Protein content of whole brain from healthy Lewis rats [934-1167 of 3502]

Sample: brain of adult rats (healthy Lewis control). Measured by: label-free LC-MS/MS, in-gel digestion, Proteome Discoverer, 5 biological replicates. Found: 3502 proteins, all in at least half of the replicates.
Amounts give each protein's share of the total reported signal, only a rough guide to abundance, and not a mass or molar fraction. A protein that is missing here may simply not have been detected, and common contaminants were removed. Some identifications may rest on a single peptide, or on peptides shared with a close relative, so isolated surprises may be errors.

cytochrome c oxidase subunit 7A2 like isoform X1 (XP_006239742.1): 120 ppm; Rpl14: 120 ppm; rCG36369, isoform CRA_b (EDL95911.1): 120 ppm; Rogdi: 120 ppm; OX-2 membrane glycoprotein isoform X1 (XP_006248387.1): 120 ppm; Snrpb: 120 ppm; Catechol O-methyltransferase domain-containing protein 1 (NP_001100719.1): 120 ppm; Pa2g4: 120 ppm; Rack1: 120 ppm; alpha-adducin isoform X3 (XP_006251222.1): 120 ppm; NADH dehydrogenase [ubiquinone] 1 beta subcomplex subunit 11, mitochondrial (NP_001100226.1): 120 ppm; Gripap1: 120 ppm; proteasome (prosome, macropain) 26S subunit, non-ATPase, 1, isoform CRA_a (EDL75567.1): 120 ppm.
rCG23547, isoform CRA_a (EDM14233.1): 120 ppm; Microsomal glutathione S-transferase 3 (NP_001178523.1): 120 ppm; ELKS/Rab6-interacting/CAST family member 1 isoform X1 (XP_006237286.1): 120 ppm; Tryptophan--tRNA ligase, cytoplasmic (NP_001013188.2): 120 ppm; similar to Ubiquitin-like protein SMT3A precursor (Ubiquitin-related protein SUMO-2), isoform CRA_c (EDL97097.1): 120 ppm; Sec22b: 120 ppm; Bdh1: 120 ppm; actin-binding protein anillin isoform X1 (XP_008764241.1): 120 ppm; Mobp: 120 ppm; Rheb: 120 ppm; Phyhipl: 120 ppm; arf-GAP with GTPase, ANK repeat and PH domain-containing protein 3 isoform X4 (XP_006236003.1): 120 ppm; Cyb5b: 120 ppm.
Spr: 120 ppm; Ctnnb1: 120 ppm; Rab1A: 120 ppm; Ribosomal protein S4, Y-linked 2 (NP_001103082.1): 120 ppm; Hsd17b12: 120 ppm; Tmpo: 120 ppm; Mpc1: 120 ppm; Sub1: 120 ppm; ubiquitin carboxyl-terminal hydrolase 7 isoform X1 (XP_006245818.1): 120 ppm; peripheral plasma membrane protein CASK isoform X16 (XP_017443655.1): 120 ppm; Dync1li2: 120 ppm; MICOS complex subunit MIC19 isoform X1 (XP_017448014.1): 120 ppm; threonine--tRNA ligase, cytoplasmic isoform X1 (XP_006232130.1): 120 ppm.
Tollip: 120 ppm; Cd59: 120 ppm; Pacs1: 120 ppm; Cacna2d1: 120 ppm; misshapen-like kinase 1 isoform X1 (XP_006246778.1): 120 ppm; myeloid-derived growth factor isoform X2 (XP_008756141.1): 120 ppm; far upstream element-binding protein 2 isoform X1 (XP_006244354.1): 120 ppm; Inositol polyphosphate 1-phosphatase (NP_001012131.1): 120 ppm; striatin isoform X1 (XP_006239684.1): 110 ppm; Ogt: 110 ppm; V-type proton ATPase subunit G 2 (NP_997655.1): 110 ppm; Pak1: 110 ppm; Unconventional myosin-XVIIIa (NP_001165608.1): 110 ppm.
(E3-independent) E2 ubiquitin-conjugating enzyme isoform X1 (XP_221132.5): 110 ppm; AFG3-like protein 2 (NP_001128336.1): 110 ppm; Ripor2: 110 ppm; calcium/calmodulin-dependent protein kinase type IV isoform X1 (XP_017456339.1): 110 ppm; developmentally-regulated GTP-binding protein 2 isoform X2 (XP_001076012.3): 110 ppm; Grb2: 110 ppm; Nono: 110 ppm; myotubularin-related protein 5 isoform X1 (XP_017450264.1): 110 ppm; Prkar2a: 110 ppm; Nherf1: 110 ppm; Trim2: 110 ppm; cAMP-dependent protein kinase catalytic subunit beta isoform X1 (XP_006233513.1): 110 ppm; Ehd1: 110 ppm.
heme-binding protein 1 isoform X1 (XP_006237591.1): 110 ppm; serine protease inhibitor A3K precursor (NP_036789.2): 110 ppm; Ptpn11: 110 ppm; Pnpo: 110 ppm; adenosine deaminase-like protein isoform X1 (XP_008760388.1): 110 ppm; rCG25644, isoform CRA_c (EDL77302.1): 110 ppm; glucosidase 2 subunit beta precursor (NP_001100276.1): 110 ppm; Psap: 110 ppm; transcription elongation factor B polypeptide 2 isoform X1 (XP_008765818.1): 110 ppm; Mug1: 110 ppm; Fkbp4: 110 ppm; Nup85: 110 ppm; Etfdh: 110 ppm.
Dnm1l: 110 ppm; Aldob: 110 ppm; Git1: 110 ppm; upstream of NRAS, isoform CRA_b (EDL85500.1): 110 ppm; Rpl12: 110 ppm; Rps10: 110 ppm; NADH dehydrogenase [ubiquinone] 1 beta subcomplex subunit 9 (NP_001120766.1): 110 ppm; adenylosuccinate lyase (NP_001123975.1): 110 ppm; tight junction protein ZO-1 isoform X1 (XP_017444419.1): 110 ppm; 26S proteasome non-ATPase regulatory subunit 7 (NP_001100896.1): 110 ppm; rCG55492, isoform CRA_a (EDL92067.1): 110 ppm; Csnk2a1: 110 ppm; Nptx1: 110 ppm.
mitochondrial import inner membrane translocase subunit TIM50 (XP_001073346.3): 110 ppm; Arl8b: 110 ppm; ubiquitin-like (XP_006221493.1): 110 ppm; delta-1-pyrroline-5-carboxylate synthase (NP_001101994.1): 110 ppm; Gpr37l1: 110 ppm; Importin-9 (NP_001100650.1): 110 ppm; leukocyte surface antigen CD47 isoform X5 (XP_006248328.1): 110 ppm; Tecr: 110 ppm; Gja1: 110 ppm; Leucine--tRNA ligase, cytoplasmic (NP_001009637.1): 110 ppm; isoleucine--tRNA ligase, cytoplasmic (NP_001094042.1): 110 ppm; DCC-interacting protein 13-alpha isoform X1 (XP_008769245.1): 110 ppm; Dbnl: 100 ppm.
thioredoxin-related transmembrane protein 1 isoform X1 (XP_006240240.1): 100 ppm; peptidase (prosome, macropain) 26S subunit, ATPase 5, isoform CRA_b (EDM06373.1): 100 ppm; Timm9: 100 ppm; Xpo1: 100 ppm; Rpl5: 100 ppm; neurotrimin isoform X1 (XP_008764287.1): 100 ppm; sickle tail protein homolog isoform X6 (XP_008770126.2): 100 ppm; elongation factor 1-delta isoform X4 (XP_008763776.1): 100 ppm; peptidyl-prolyl cis-trans isomerase FKBP2 isoform X1 (XP_017444509.1): 100 ppm; NAD(P) transhydrogenase, mitochondrial (NP_001013175.1): 100 ppm; Ppp1cb: 100 ppm; transgelin 2, isoform CRA_b (EDL94718.1): 100 ppm; Ras-related protein Rab-5B (NP_001073405.1): 100 ppm.
Prkar1a: 100 ppm; Rtcb: 100 ppm; Slc16a1: 100 ppm; 60S ribosomal protein L11 (NP_001020910.1): 100 ppm; FUN14 domain-containing protein 2 isoform X2 (XP_017456473.1): 100 ppm; serine/threonine-protein phosphatase 2A 55 kDa regulatory subunit B alpha isoform isoform X1 (XP_008768952.1): 100 ppm; Slc44a1: 100 ppm; Blmh: 100 ppm; Sar1b: 100 ppm; Very-long-chain (3R)-3-hydroxyacyl-CoA dehydratase 3 (NP_001100301.1): 100 ppm; Rab8b: 100 ppm; Prkar2b: 100 ppm; Thop1: 100 ppm.
Ketosamine-3-kinase (NP_001100547.2): 100 ppm; Stk39: 100 ppm; Gstz1: 100 ppm; Akr7a2: 100 ppm; Cntn2: 100 ppm; NADH dehydrogenase subunit 5 (mitochondrion) (ABG11823.1): 99 ppm; tumor protein D54 isoform X1 (XP_006235816.1): 99 ppm; Ubiquitin-conjugating enzyme E2 K (NP_001099476.1): 99 ppm; Nap1l4: 99 ppm; PITH domain-containing protein 1 (XP_001068778.4): 99 ppm; Chchd6: 99 ppm; Ndufb1: 99 ppm; ATPase, H+ transporting, lysosomal accessory protein 1 (AAH70937.1): 99 ppm.
NADP-dependent malic enzyme (NP_036732.2): 98 ppm; prolyl endopeptidase (EDL99674.1): 98 ppm; Tspan2: 98 ppm; GNAS isoform XLas (NP_068617.6): 98 ppm; metabotropic glutamate receptor 3 isoform X1 (XP_008760904.1): 97 ppm; Rplp0: 97 ppm; Lta4h: 97 ppm; monoglyceride lipase isoform X1 (XP_008761275.1): 97 ppm; Cops2: 96 ppm; laminin subunit alpha-2 isoform X3 (XP_017446399.1): 96 ppm; Nudt2: 95 ppm; cysteine--tRNA ligase, cytoplasmic isoform X1 (XP_006230775.1): 95 ppm; leucine-rich repeat and immunoglobulin-like domain-containing nogo receptor-interacting protein 1 precursor (NP_001094192.1): 95 ppm.
Proteasome (prosome, macropain) subunit, beta type 7 (EDM00513.1): 94 ppm; Beta-centractin (NP_001034117.2): 94 ppm; X-prolyl aminopeptidase (Aminopeptidase P) 1, soluble, isoform CRA_a (EDL94409.1): 94 ppm; RNA-binding protein FUS (NP_001012137.1): 93 ppm; small glutamine-rich tetratricopeptide repeat-containing protein alpha isoform X1 (XP_006241060.1): 93 ppm; Mpp3: 93 ppm; BTB/POZ domain-containing protein KCTD12 (XP_006222111.1): 93 ppm; Myl12b: 92 ppm; AP-1 complex subunit gamma-1 (NP_604455.1): 92 ppm; rCG37572, isoform CRA_a (EDL86626.1): 92 ppm; Decr1: 92 ppm; alanine/serine/cysteine/threonine transporter 1 (BAR72489.1): 91 ppm; Protein S100-A16 (NP_001102027.1): 91 ppm.
RasGAP-activating-like protein 1 (NP_001101805.1): 91 ppm; Abr: 91 ppm; casein kinase II subunit beta isoform X1 (XP_006256143.1): 91 ppm; NADH dehydrogenase [ubiquinone] 1 beta subcomplex subunit 8, mitochondrial (NP_001099830.1): 91 ppm; Ppt1: 91 ppm; phosphoribosylformylglycinamidine synthase isoform X1 (XP_006246672.1): 90 ppm; Slc2a1: 90 ppm; Gpx1: 90 ppm; Disintegrin and metalloproteinase domain-containing protein 23 (NP_001025070.1): 90 ppm; brain-specific alpha actinin 1 isoform (AAR08137.1): 90 ppm; ATP-binding cassette sub-family A member 8-A (NP_001268753.1): 90 ppm; Reep5: 90 ppm; EH domain-containing protein 3 isoform X1 (XP_006239836.1): 90 ppm.
rap guanine nucleotide exchange factor 4 isoform X2 (XP_001060956.2): 90 ppm; disco-interacting protein 2 homolog B isoform X2 (XP_017458998.1): 89 ppm; Lin7c: 89 ppm; Galectin-related protein (NP_001128202.1): 89 ppm; Prune1: 89 ppm; Tmem33: 89 ppm; Ncl: 89 ppm; probable ATP-dependent RNA helicase DDX5 (NP_001007614.1): 89 ppm; Vacuolar protein sorting-associated protein 26B (NP_001100279.1): 89 ppm; epidermal growth factor receptor substrate 15-like 1 isoform X1 (XP_006252864.1): 89 ppm; Coro1b: 89 ppm; Rpl17: 88 ppm; oxysterol-binding protein 1 isoform X1 (XP_006231152.1): 88 ppm.
Ak3 protein (AAH64656.1): 88 ppm; Cacybp: 88 ppm; cleavage and polyadenylation specificity factor subunit 5 isoform X1 (XP_006255194.1): 88 ppm; Slc24a2: 88 ppm; 26S proteasome non-ATPase regulatory subunit 6 (NP_942025.1): 88 ppm; Dynlrb1: 87 ppm; Exoc4: 87 ppm; EDL77035.1: 87 ppm; adapter molecule crk isoform X1 (XP_006246975.1): 87 ppm; Capza1: 87 ppm; NADH dehydrogenase [ubiquinone] 1 beta subcomplex subunit 7 (NP_001101912.1): 87 ppm; myosin light chain 1/3, skeletal muscle isoform isoform X1 (XP_008765516.1): 87 ppm; potassium voltage-gated channel subfamily C member 3 isoform X4 (XP_006229027.1): 87 ppm.
Npm1: 86 ppm; Set: 86 ppm; Coatomer protein complex, subunit beta 2 (beta prime) (AAH88397.1): 86 ppm; Pepd: 86 ppm; Itsn1: 86 ppm; Gad2: 85 ppm; Gnao1: 85 ppm; citrate lyase subunit beta-like protein, mitochondrial isoform X1 (XP_017455210.1): 85 ppm; heterochromatin protein 1, binding protein 3, isoform CRA_e (EDL80864.1): 85 ppm; Chordc1: 85 ppm; Paics: 85 ppm; Programmed cell death protein 5 (NP_001099717.1): 85 ppm; Aldh4a1 protein, partial (AAI68153.1): 85 ppm.
Nceh1: 84 ppm; EDL80525.1: 84 ppm; Lnpep: 84 ppm; similar to RIKEN cDNA 2410166I05, isoform CRA_c (EDL80732.1): 84 ppm; Sirt5: 84 ppm; ADP-ribosylation factor-like protein 3 isoform X1 (XP_006231621.1): 84 ppm; sarcoplasmic/endoplasmic reticulum calcium ATPase 3 isoform X1 (XP_006246659.1): 84 ppm; Slk: 83 ppm; Farp1: 83 ppm; Ppm1h: 83 ppm; glycogen synthase kinase-3 beta isoform X1 (XP_006248435.1): 83 ppm; MAGUK p55 subfamily member 6 isoform X1 (XP_006236558.1): 82 ppm; ras GTPase-activating protein-binding protein 2 isoform X1 (XP_006250795.1): 82 ppm.